Toxoplasma gondii TGGT1_228000 (putative splicing factor 3A subunit 2)

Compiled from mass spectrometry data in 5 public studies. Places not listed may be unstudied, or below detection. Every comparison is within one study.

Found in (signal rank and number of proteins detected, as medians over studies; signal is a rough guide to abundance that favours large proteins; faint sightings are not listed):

tachyzoites: no. 1300 of 4400 (3 studies, 1100 to 1400)
cultured cells: no. 1100 of 2600 (1 study)

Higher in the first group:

Toxoplasma gondii infection vs uninfected — cultured human cells — quantified only in infected (n=6)